# CHLRE_02g095149v5 – Uncharacterized protein, Chlamydomonas reinhardtii

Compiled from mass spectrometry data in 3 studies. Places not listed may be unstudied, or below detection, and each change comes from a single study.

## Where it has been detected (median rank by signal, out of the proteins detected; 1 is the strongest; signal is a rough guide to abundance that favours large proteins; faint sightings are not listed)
cultured cells [rank 5300 of 11000 (1 study)]

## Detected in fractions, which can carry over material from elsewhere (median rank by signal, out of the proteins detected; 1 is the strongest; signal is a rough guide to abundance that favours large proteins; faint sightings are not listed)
cultured cells, cilia [rank 220 of 820 (1 study)]
cilia [rank 310 of 1100 (1 study)]